# Rattus norvegicus Gprasp1 – G-protein coupled receptor-associated sorting protein 1 [Q920R4]

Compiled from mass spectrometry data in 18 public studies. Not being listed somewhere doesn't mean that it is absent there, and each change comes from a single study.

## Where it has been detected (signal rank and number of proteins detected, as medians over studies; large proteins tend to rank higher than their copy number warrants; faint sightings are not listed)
- neurointermediate lobe of pituitary | #660 of 7400 (2 studies, 610 to 720)
- PC12 cells | #1000 of 2700 (2 studies)
- lateral septum | #1300 of 3800 (1 study)
- INS-1E cells | #2900 of 10000 (1 study)
- frontal cortex | #2400 of 6700 (1 study)
- INS-1 cells | #2600 of 5000 (1 study)
- cultured neuronal cells | #3100 of 6300 (1 study)
- medial amygdala | #2700 of 4500 (1 study)
- hippocampus | #3500 of 6800 (4 studies, 2500 to 5400)
- medial prefrontal cortex | #3100 of 4500 (1 study)
- nucleus accumbens | #3800 of 5900 (2 studies, 3000 to 4500)
- heart primordium | #4500 of 7200 (1 study)
- primitive heart tube | #4500 of 7100 (1 study)

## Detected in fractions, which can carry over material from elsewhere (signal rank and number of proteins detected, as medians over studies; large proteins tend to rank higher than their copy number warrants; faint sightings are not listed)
- INS-1E cells, nucleus | #2100 of 9300 (1 study)
- INS-1E cells, cytoplasm | #1800 of 6800 (1 study)

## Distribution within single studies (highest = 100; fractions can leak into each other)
- fractions of INS-1E cells: cytoplasm 100, nucleus 94, whole 52, membranes 37

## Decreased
- thapsigargin 200 nM (16 h) vs untreated [rat INS-1E insulinoma cells]: 1.7× (n=2)
- thapsigargin 200 nM (24 h) vs untreated [rat INS-1E insulinoma cells]: 2.1× (n=2)
- cryoapplication spinal cord injury site vs intact (15 h) [spinal cord of adult Sprague-Dawley rats]: 2.3× (n=2)

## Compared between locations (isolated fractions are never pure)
- membrane fraction vs total lysate [Rattus norvegicus INS-1E cells]: 1.6× lower (n=3)
- nucleus vs total lysate [Rattus norvegicus INS-1E cells]: 1.7× higher (n=3)